## Insulin-like growth factor-binding protein 4 (IGFBP4), Macaca mulatta [F7HF07]

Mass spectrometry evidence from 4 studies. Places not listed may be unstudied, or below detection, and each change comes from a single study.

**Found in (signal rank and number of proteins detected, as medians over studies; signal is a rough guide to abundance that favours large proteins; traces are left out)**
• cerebrospinal fluid	#110 of 750 (1 study)
• aqueous humor	#68 of 170 (1 study)
• kidney	#2100 of 5900 (1 study)
• duodenum	#2900 of 5900 (1 study)
• cecum	#3600 of 6500 (1 study)

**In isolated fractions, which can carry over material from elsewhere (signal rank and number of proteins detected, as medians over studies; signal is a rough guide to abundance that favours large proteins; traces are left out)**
• amniotic fluid, depleted of abundant proteins	#74 of 1300 (1 study)

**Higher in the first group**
• gestation day 135 vs day 85 — albumin-depleted amniotic fluid from pregnant rhesus macaques — 1.6x (n=7)